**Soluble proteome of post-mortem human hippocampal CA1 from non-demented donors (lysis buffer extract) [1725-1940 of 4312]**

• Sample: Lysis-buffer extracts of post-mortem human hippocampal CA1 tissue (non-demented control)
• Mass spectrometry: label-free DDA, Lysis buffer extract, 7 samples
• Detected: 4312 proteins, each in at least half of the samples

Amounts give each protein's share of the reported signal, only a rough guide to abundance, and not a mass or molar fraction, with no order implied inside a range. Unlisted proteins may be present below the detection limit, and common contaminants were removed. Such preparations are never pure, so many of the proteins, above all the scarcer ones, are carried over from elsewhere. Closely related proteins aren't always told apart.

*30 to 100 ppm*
ABLIM2 (Actin-binding LIM protein 2): known location: cytoplasm; ACBD5 (Acyl-CoA-binding domain-containing protein 5): known location: peroxisome; ACOT8 (Acyl-coenzyme A thioesterase 8): known location: peroxisome; ACSL6 (Long-chain-fatty-acid--CoA ligase 6): known location: mitochondrion and peroxisome; ADAR (Double-stranded RNA-specific adenosine deaminase): known location: cytoplasm and nucleus; ADRM1 (Proteasomal ubiquitin receptor ADRM1): known location: cytoplasm and nucleus; AFG3L2 (Mitochondrial inner membrane m-AAA protease component AFG3L2): known location: mitochondrion; ALYREF (THO complex subunit 4): known location: nucleus and cytoplasm; AMBP (Protein AMBP): known location: secreted and endoplasmic reticulum; APBA1 (Amyloid-beta A4 precursor protein-binding family A member 1): known location: cytoplasm and perinuclear region; APOA2 (Apolipoprotein A-II): known location: secreted; APOOL (MICOS complex subunit MIC27): known location: mitochondrion; ARHGDIB (Rho GDP-dissociation inhibitor 2): known location: cytoplasm and cytosol; ARSB (Arylsulfatase B): known location: lysosome and cell surface; ATG9A (Autophagy-related protein 9A): known location: preautophagosomal structure membrane and cytoplasmic vesicle; ATP1B2 (Sodium/potassium-transporting ATPase subunit beta-2): known location: cell membrane; BDH1 (D-beta-hydroxybutyrate dehydrogenase, mitochondrial): known location: mitochondrion; CA3 (Carbonic anhydrase 3): known location: cytoplasm; CACNA2D2 (Voltage-dependent calcium channel subunit alpha-2/delta-2): known location: membrane; CADM3 (Cell adhesion molecule 3): known location: cell membrane and cell junction; CAMK2D (Calcium/calmodulin-dependent protein kinase type II subunit delta): known location: cell membrane and sarcolemma; CBX3 (Chromobox protein homolog 3): known location: nucleus; CDS2 (Phosphatidate cytidylyltransferase 2): known location: endoplasmic reticulum; CHCHD6 (MICOS complex subunit MIC25): known location: mitochondrion; CHDH (Choline dehydrogenase, mitochondrial): known location: mitochondrion; CIRBP (Cold-inducible RNA-binding protein): known location: nucleus and nucleoplasm; CLASP1 (CLIP-associating protein 1): known location: cytoplasm and cytoskeleton; CLIC5 (Chloride intracellular channel protein 5): known location: cytoplasm and cytoskeleton.
CRTAC1 (Cartilage acidic protein 1): known location: secreted and extracellular space; CSDE1 (Cold shock domain-containing protein E1): known location: cytoplasm and stress granule; CSE1L (Exportin-2): known location: cytoplasm and nucleus; CTTNBP2 (Cortactin-binding protein 2): known location: cytoplasm and cell cortex; DOCK4 (Dedicator of cytokinesis protein 4): known location: cell membrane and cell projection; DPP10 (Inactive dipeptidyl peptidase 10): known location: cell membrane; DST (Dystonin): known location: cytoplasm and cytoskeleton; ELOC (Elongin-C): known location: nucleus; ENO3 (Beta-enolase): known location: cytoplasm; ENPP2 (Autotaxin): known location: secreted; ERC1 (ELKS/Rab6-interacting/CAST family member 1): known location: cytoplasm and cytoskeleton; ERC2 (ERC protein 2): known location: cytoplasm and synapse; FABP6 (Gastrotropin): known location: cytoplasm and membrane; FAM98B (Protein FAM98B): known location: nucleus and cytoplasm; FARP1 (FERM, ARHGEF and pleckstrin domain-containing protein 1): known location: cell membrane and synapse; FBXO2 (F-box only protein 2): known location: cytoplasm and microsome membrane; FKBP2 (Peptidyl-prolyl cis-trans isomerase FKBP2): known location: endoplasmic reticulum; FLNC (Filamin-C): known location: cytoplasm and membrane; FNBP1 (Formin-binding protein 1): known location: cytoplasm and cytoskeleton; FXR2 (RNA-binding protein FXR2): known location: cytoplasm and cytoplasmic ribonucleoprotein granule; GAB1 (GRB2-associated-binding protein 1); GIT1 (ARF GTPase-activating protein GIT1): known location: cytoplasm and synapse; GNAQ (Guanine nucleotide-binding protein G(q) subunit alpha): known location: cell membrane and Golgi; GYG1 (Glycogenin-1): known location: cytoplasm and nucleus; H1-10 (Histone H1.10): known location: nucleus and chromosome; HCN1 (Potassium/sodium hyperpolarization-activated cyclic nucleotide-gated channel 1): known location: cell membrane; HCN2 (Potassium/sodium hyperpolarization-activated cyclic nucleotide-gated channel 2): known location: cell membrane; HDGFL3 (Hepatoma-derived growth factor-related protein 3): known location: nucleus.
HP1BP3 (Heterochromatin protein 1-binding protein 3): known location: nucleus and chromosome; HYPK (Huntingtin-interacting protein K): known location: nucleus and cytoplasm; ISOC1 (Isochorismatase domain-containing protein 1); ITGA7 (Integrin alpha-7): known location: membrane; ITIH4 (Inter-alpha-trypsin inhibitor heavy chain H4): known location: secreted; KHDRBS1 (KH domain-containing, RNA-binding, signal transduction-associated protein 1): known location: nucleus and cytoplasm; KHDRBS3 (KH domain-containing, RNA-binding, signal transduction-associated protein 3): known location: nucleus; KIF2A (Kinesin-like protein KIF2A): known location: cytoplasm and cytoskeleton; KRT8 (Keratin, type II cytoskeletal 8): known location: cytoplasm and nucleus; KYAT3 (Kynurenine--oxoglutarate transaminase 3); LARS1 (Leucine--tRNA ligase, cytoplasmic): known location: cytoplasm; LIN7C (Protein lin-7 homolog C): known location: cell membrane and basolateral cell membrane; LRPPRC (Leucine-rich PPR motif-containing protein, mitochondrial): known location: mitochondrion and nucleus; LSM6 (U6 snRNA-associated Sm-like protein LSm6): known location: cytoplasm and nucleus; MIX23 (Protein MIX23); MPC1 (Mitochondrial pyruvate carrier 1): known location: mitochondrion; MRPL39 (Large ribosomal subunit protein mL39): known location: mitochondrion; MSRB2 (Methionine-R-sulfoxide reductase B2, mitochondrial): known location: mitochondrion; MTCH1 (Mitochondrial carrier homolog 1): known location: mitochondrion; NADK2 (NAD kinase 2, mitochondrial): known location: mitochondrion; NANS (N-acetylneuraminate-9-phosphate synthase); NDUFA12 (NADH dehydrogenase [ubiquinone] 1 alpha subcomplex subunit 12): known location: mitochondrion; NDUFV3 (NADH dehydrogenase [ubiquinone] flavoprotein 3, mitochondrial): known location: mitochondrion; NPY (Pro-neuropeptide Y): known location: secreted and cytoplasmic vesicle; NT5C2 (Cytosolic purine 5'-nucleotidase): known location: cytoplasm and cytosol; NT5DC3 (5'-nucleotidase domain-containing protein 3); OAT (Ornithine aminotransferase, mitochondrial): known location: mitochondrion; OCIAD1 (OCIA domain-containing protein 1): known location: endosome.
OLA1 (Obg-like ATPase 1): known location: cytoplasm and nucleus; OPA1 (Dynamin-like GTPase OPA1, mitochondrial): known location: mitochondrion; PACS1 (Phosphofurin acidic cluster sorting protein 1): known location: Golgi; PAFAH1B2 (Platelet-activating factor acetylhydrolase IB subunit alpha2): known location: cytoplasm; PAK3 (Serine/threonine-protein kinase PAK 3): known location: cytoplasm; PFKL (ATP-dependent 6-phosphofructokinase, liver type): known location: cytoplasm; PHB1 (Prohibitin 1): known location: mitochondrion and nucleus; PLAAT3 (Phospholipase A and acyltransferase 3): known location: cell membrane and cytoplasm; PLCB2 (1-phosphatidylinositol 4,5-bisphosphate phosphodiesterase beta-2); POLR2I (DNA-directed RNA polymerase II subunit RPB9): known location: nucleus and nucleolus; PPL (Periplakin): known location: cell junction and desmosome; PPP2CA (Serine/threonine-protein phosphatase 2A catalytic subunit alpha isoform): known location: cytoplasm and nucleus; PRXL2A (Peroxiredoxin-like 2A): known location: cytoplasm and secreted; PTGES2 (Prostaglandin E synthase 2): known location: Golgi and cytoplasm; PTPRS (Receptor-type tyrosine-protein phosphatase S): known location: cell membrane and cell projection; RARS1 (Arginine--tRNA ligase, cytoplasmic): known location: cytoplasm and cytosol; RHOT2 (Mitochondrial Rho GTPase 2): known location: mitochondrion; RNMT (mRNA cap guanine-N(7) methyltransferase): known location: nucleus; RNPEP (Aminopeptidase B): known location: secreted; RPL13A (Large ribosomal subunit protein uL13): known location: cytoplasm; RPL18 (Large ribosomal subunit protein eL18): known location: cytoplasm and cytosol; RPL7 (Large ribosomal subunit protein uL30): known location: cytoplasm; RUVBL1 (RuvB-like 1): known location: nucleus and nucleoplasm; SCLY (Selenocysteine lyase): known location: cytoplasm and cytosol; SEC14L2 (SEC14-like protein 2): known location: cytoplasm and nucleus; SEC22B (Vesicle-trafficking protein SEC22b): known location: endoplasmic reticulum and Golgi; SEZ6L (Seizure 6-like protein): known location: endoplasmic reticulum; SH3GL3 (Endophilin-A3): known location: cytoplasm and early endosome membrane.
SHFL (Shiftless antiviral inhibitor of ribosomal frameshifting protein): known location: cytoplasm and nucleus; SLC16A1 (Monocarboxylate transporter 1): known location: cell membrane and basolateral cell membrane; SLC25A1 (Tricarboxylate transport protein, mitochondrial): known location: mitochondrion; SLC25A22 (Mitochondrial glutamate carrier 1): known location: mitochondrion; SLC25A4 (ADP/ATP translocase 1): known location: mitochondrion and membrane; SLIRP (SRA stem-loop-interacting RNA-binding protein, mitochondrial): known location: mitochondrion and nucleus; SNU13 (NHP2-like protein 1): known location: nucleus and nucleolus; SPART (Spartin): known location: cytoplasm and midbody; SSR4 (Translocon-associated protein subunit delta): known location: endoplasmic reticulum; SUB1 (Activated RNA polymerase II transcriptional coactivator p15): known location: nucleus; TARDBP (TAR DNA-binding protein 43): known location: nucleus and cytoplasm; TARS1 (Threonine--tRNA ligase 1, cytoplasmic): known location: cytoplasm; TFRC (Transferrin receptor protein 1): known location: cell membrane and melanosome; THRAP3 (Thyroid hormone receptor-associated protein 3): known location: nucleus and nucleoplasm; TKFC (Triokinase/FMN cyclase); TMCO1 (Calcium load-activated calcium channel): known location: endoplasmic reticulum and Golgi; TMEM126A (Transmembrane protein 126A): known location: mitochondrion; TMEM245 (Transmembrane protein 245): known location: membrane; TRAPPC3 (Trafficking protein particle complex subunit 3): known location: Golgi and endoplasmic reticulum; TSTD1 (Thiosulfate:glutathione sulfurtransferase): known location: cytoplasm and perinuclear region; TUBB2B (Tubulin beta-2B chain): known location: cytoplasm and cytoskeleton; TUBB6 (Tubulin beta-6 chain): known location: cytoplasm and cytoskeleton; UQCRFS1 (Cytochrome b-c1 complex subunit Rieske, mitochondrial): known location: mitochondrion; VTI1A (Vesicle transport through interaction with t-SNAREs homolog 1A): known location: cytoplasmic vesicle and Golgi; YARS1 (Tyrosine--tRNA ligase, cytoplasmic): known location: cytoplasm and nucleus.

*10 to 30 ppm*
AGFG1 (Arf-GAP domain and FG repeat-containing protein 1): known location: nucleus and cytoplasmic vesicle; ATP6V1G1 (V-type proton ATPase subunit G 1): known location: apical cell membrane; ATRN (Attractin): known location: cell membrane and secreted; BAX (Apoptosis regulator BAX): known location: mitochondrion and cytoplasm; BHMT (Betaine--homocysteine S-methyltransferase 1): known location: cytoplasm and cytosol; CA5B (Carbonic anhydrase 5B, mitochondrial): known location: mitochondrion; CAPG (Macrophage-capping protein): known location: nucleus and cytoplasm; CD151 (CD151 antigen): known location: cell membrane; CES1 (Liver carboxylesterase 1): known location: endoplasmic reticulum and cytoplasm; CHCHD2 (Coiled-coil-helix-coiled-coil-helix domain-containing protein 2): known location: nucleus and mitochondrion; CNDP1 (Beta-Ala-His dipeptidase): known location: secreted; COA6 (Cytochrome c oxidase assembly factor 6 homolog): known location: mitochondrion; COPS2 (COP9 signalosome complex subunit 2): known location: cytoplasm and nucleus; CTNND1 (Catenin delta-1): known location: cell junction and adherens junction; DERL1 (Derlin-1): known location: endoplasmic reticulum; EIF2B1 (Translation initiation factor eIF2B subunit alpha): known location: cytoplasm and cytosol; EIF3B (Eukaryotic translation initiation factor 3 subunit B): known location: cytoplasm and stress granule; EVL (Ena/VASP-like protein): known location: cytoplasm and cytoskeleton; FCSK (L-fucose kinase); FDX2 (Ferredoxin-2, mitochondrial): known location: mitochondrion; GALNS (N-acetylgalactosamine-6-sulfatase): known location: lysosome; GFER (FAD-linked sulfhydryl oxidase ALR): known location: mitochondrion and cytoplasm; GNA13 (Guanine nucleotide-binding protein subunit alpha-13): known location: cell membrane and melanosome; GRIA1 (Glutamate receptor 1): known location: cell membrane and endoplasmic reticulum; GRK1 (Rhodopsin kinase GRK1): known location: membrane and cell projection; HEBP1 (Heme-binding protein 1): known location: cytoplasm.
HNRNPUL1 (Heterogeneous nuclear ribonucleoprotein U-like protein 1): known location: nucleus; HYI (Putative hydroxypyruvate isomerase); IAH1 (Isoamyl acetate-hydrolyzing esterase 1 homolog); IRAG1 (Inositol 1,4,5-triphosphate receptor associated 1): known location: cytoplasm and perinuclear region; ITSN2 (Intersectin-2): known location: cytoplasm; LAMP2 (Lysosome-associated membrane glycoprotein 2): known location: lysosome and endosome membrane; MAVS (Mitochondrial antiviral-signaling protein): known location: mitochondrion and peroxisome; MICAL3 ([F-actin]-monooxygenase MICAL3): known location: cytoplasm and cell cortex; MLEC (Malectin): known location: endoplasmic reticulum; MOCS2 (Molybdopterin synthase catalytic subunit): known location: cytoplasm and cytosol; MTCL3 (Microtubule cross-linking factor 3): known location: membrane; MTRES1 (Mitochondrial transcription rescue factor 1): known location: mitochondrion; MTX2 (Metaxin-2): known location: mitochondrion; NDUFB11 (NADH dehydrogenase [ubiquinone] 1 beta subcomplex subunit 11, mitochondrial): known location: mitochondrion; NDUFB5 (NADH dehydrogenase [ubiquinone] 1 beta subcomplex subunit 5, mitochondrial): known location: mitochondrion; NDUFB7 (NADH dehydrogenase [ubiquinone] 1 beta subcomplex subunit 7): known location: mitochondrion; OXSR1 (Serine/threonine-protein kinase OSR1): known location: cytoplasm; PCDH9 (Protocadherin-9): known location: cell membrane; PPM1A (Protein phosphatase 1A): known location: nucleus and cytoplasm; PPP1R14C (Protein phosphatase 1 regulatory subunit 14C): known location: cytoplasm and membrane; PSMC3 (26S proteasome regulatory subunit 6A): known location: cytoplasm and nucleus; PSPH (Phosphoserine phosphatase): known location: cytoplasm and cytosol; QKI (KH domain-containing RNA-binding protein QKI): known location: nucleus and cytoplasm; RAB5C (Ras-related protein Rab-5C): known location: cell membrane and early endosome membrane; RDH12 (Retinol dehydrogenase 12): known location: endoplasmic reticulum; REEP2 (Receptor expression-enhancing protein 2): known location: membrane.
RFTN1 (Raftlin): known location: cell membrane and cytoplasm; RPA2 (Replication protein A 32 kDa subunit): known location: nucleus and pml body; RPL21 (Large ribosomal subunit protein eL21): known location: cytoplasm and cytosol; RPRD1B (Regulation of nuclear pre-mRNA domain-containing protein 1B): known location: nucleus; RPS11 (Small ribosomal subunit protein uS17): known location: cytoplasm and nucleus; S100A16 (Protein S100-A16): known location: nucleus and nucleolus; SDC4 (Syndecan-4): known location: membrane and secreted; SELENOM (Selenoprotein M): known location: cytoplasm and perinuclear region; SERPINA6 (Corticosteroid-binding globulin): known location: secreted; SERPINF1 (Pigment epithelium-derived factor): known location: secreted and melanosome; SIRT2 (NAD-dependent protein deacetylase sirtuin-2): known location: nucleus and cytoplasm; SLC4A7 (Sodium bicarbonate cotransporter 3): known location: basolateral cell membrane and apical cell membrane; SLC8A1 (Sodium/calcium exchanger 1): known location: cell membrane; SLTM (SAFB-like transcription modulator): known location: nucleus; SNAP29 (Synaptosomal-associated protein 29): known location: cytoplasm and Golgi; SRGAP3 (SLIT-ROBO Rho GTPase-activating protein 3); SRM (Spermidine synthase); SRRM2 (Serine/arginine repetitive matrix protein 2): known location: nucleus; SST (Somatostatin): known location: secreted; STRN (Striatin): known location: cytoplasm and membrane; THYN1 (Thymocyte nuclear protein 1): known location: nucleus; TMED10 (Transmembrane emp24 domain-containing protein 10): known location: endoplasmic reticulum and Golgi; TRAPPC5 (Trafficking protein particle complex subunit 5): known location: Golgi and endoplasmic reticulum; TTC9 (Tetratricopeptide repeat protein 9A); TWF2 (Twinfilin-2): known location: cytoplasm and cytoskeleton; USP10 (Ubiquitin carboxyl-terminal hydrolase 10): known location: cytoplasm and nucleus.
VAMP3 (Vesicle-associated membrane protein 3): known location: early endosome membrane and recycling endosome membrane.